**OsJ_26502, W2 domain-containing protein, Oryza sativa**

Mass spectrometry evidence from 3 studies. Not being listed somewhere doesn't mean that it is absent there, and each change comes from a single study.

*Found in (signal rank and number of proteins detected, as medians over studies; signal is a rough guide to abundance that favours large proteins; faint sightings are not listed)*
- seed | rank 500 of 6000 (1 study)
- leaf | rank 840 of 7800 (3 studies, 600 to 2500)

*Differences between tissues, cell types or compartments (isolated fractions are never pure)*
- seed vs leaf [Oryza sativa]: 1.5-fold higher (n=3)